**Mus musculus Slc2a5 – Solute carrier family 2, facilitated glucose transporter member 5 [Q9WV38]**

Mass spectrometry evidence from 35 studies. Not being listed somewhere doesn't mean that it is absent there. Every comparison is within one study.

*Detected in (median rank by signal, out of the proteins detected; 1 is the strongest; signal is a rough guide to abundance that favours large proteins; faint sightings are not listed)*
- sperm: #300 of 4200 (3 studies, 270 to 700)
- microglia: #1600 of 6300 (7 studies, 640 to 3200)
- small intestine: #2100 of 6900 (1 study)
- kidney: #3000 of 5900 (9 studies, middle half 2300 to 3500)
- testis: #2900 of 5200 (3 studies, 930 to 3000)
- kidney tubules: #3500 of 6600 (1 study)
- intestine: #3400 of 6200 (2 studies, 1300 to 5600)
- cultured microglia: #4600 of 7000 (1 study)
- colon epithelial cells: #5200 of 7700 (1 study)
- MIN6 cells: #5700 of 8300 (1 study)
- brain: #7300 of 11000 (1 study)

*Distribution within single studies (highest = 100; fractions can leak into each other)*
- microglia 100, cultured microglia 4
- kidney 100, brain 21, liver 12

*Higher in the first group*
- wild-type C. rodentium-attached cells (6 dpi) vs uninfected [EpCAM+ colonic epithelial cells sorted from distal colon of C57BL/6 mice]: 4.4x (n=3)
- CRM12 C. rodentium-attached cells (6 dpi) vs uninfected [EpCAM+ colonic epithelial cells sorted from distal colon of C57BL/6 mice]: 7.4x (n=3)
- C. rodentium-attached vs non-attached cells, wild-type infection at 6 dpi [EpCAM+ colonic epithelial cells sorted from distal colon of C57BL/6 mice]: 1.9x (n=3)
- C. rodentium-attached vs non-attached cells, CRM12 infection at 6 dpi [EpCAM+ colonic epithelial cells sorted from distal colon of C57BL/6 mice]: 2.3x (n=3)
- differentiated enterocyte-like state (Wnt inhibition with IWP-2) vs crypt-like state (Wnt stimulation with CHIR99021) [mini-gut organoids grown from mouse Lgr5+ intestinal stem cells in Matrigel]: quantified only in differentiated (n=3)
- differentiated (Wnt inhibition, IWP-2) vs crypt-like (Wnt stimulation, CHIR99021) [mini-gut organoids grown in Matrigel from mouse Lgr5+ intestinal stem cells]: quantified only in Differentiated (n=3)
- 4 weeks vs 1 week of age [kidney of C57BL/6J mice]: 5.4x (n=10)
- dietary restriction vs ad libitum feeding [small intestinal crypts of young mice]: 2.3x (n=4)
- cold (5 °C) vs thermoneutral (30 °C), 3 weeks [subcutaneous white adipose tissue of male C57BL/6J mice]: 2.3x (n=5)

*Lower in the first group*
- sepsis-associated acute kidney injury vs sepsis without kidney injury, both 24 h after LPS [kidney of adult male C57BL/6 mice]: 2.6x (n=6)
- liver-specific Uox knockout vs control [kidney of mice with hepatocyte-specific Uox deletion and control mice]: 1.6x (n=6)
- Ndufs4 knockout vs non-targeting control [allograft tumors of mouse melanoma cells grown in C57BL/6 mice]: 1.5x (n=4)
- APP NL-G-F knock-in vs wild type, 6 months old [CD11b-positive microglia isolated from cerebrum of mice]: 1.6x (n=3)
- APP NL-G-F knock-in vs wild type, 12 months old [CD11b-positive microglia isolated from cerebrum of mice]: 2.8x (n=3)
- Tmem232 knockout vs wild type [sperm from the cauda epididymis of 8-week-old male mice]: 2.5x (n=3)
- Mov10l1 conditional knockout vs littermate control [testes of adult mice]: 2.5x (n=5)

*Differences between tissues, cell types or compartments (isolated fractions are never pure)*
- kidney vs brain [Mus musculus]: 4.6x higher (n=2)